# Zea mays Ribose-phosphate pyrophosphokinase 4 (LOC100280644) [B6TXX0]

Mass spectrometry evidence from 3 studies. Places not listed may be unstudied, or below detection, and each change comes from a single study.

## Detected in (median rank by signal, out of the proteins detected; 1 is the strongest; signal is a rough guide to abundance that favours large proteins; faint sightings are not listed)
* root	#640 of 2200 (3 studies, 420 to 790)

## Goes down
* roots of popcorn inbred line P2 (high nitrogen use efficiency) at V6 stage | low nitrogen (10% N) vs high nitrogen (100% N) | 4.9-fold (n=3)
* roots of popcorn inbred line L80 (low nitrogen use efficiency) at V6 stage | low nitrogen (10% N) vs high nitrogen (100% N) | 6.8-fold (n=3)